**ACSL1, AMP-binding domain-containing protein in Gallus gallus [Q5F420]**

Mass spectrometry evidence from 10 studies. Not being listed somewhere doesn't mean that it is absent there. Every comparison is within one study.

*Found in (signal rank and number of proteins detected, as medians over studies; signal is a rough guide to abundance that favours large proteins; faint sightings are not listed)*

- liver	#180 of 3300 (2 studies, 120 to 240)
- midbrain	#710 of 5800 (1 study)
- breast muscle	#430 of 1300 (1 study)
- brain	#1100 of 6300 (1 study)
- chondrogenic micromass culture	#1500 of 5900 (1 study)
- DT40 cells	#2100 of 6100 (1 study)
- embryonic fibroblasts	#1400 of 2300 (1 study)
- bursa of Fabricius (Gallus gallus with Reticuloendotheliosis virus)	#2300 of 5600 (1 study)

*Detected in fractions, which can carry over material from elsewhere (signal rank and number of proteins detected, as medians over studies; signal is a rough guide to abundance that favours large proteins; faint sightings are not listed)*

- pectoralis major muscle, sarcoplasmic reticulum	#280 of 1700 (1 study)

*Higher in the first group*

- day 15 vs day 1 of chondrogenic culture [chondrogenic micromass cultures from chicken embryonic limb bud chondroprogenitor cells]: 1.8× (n=3)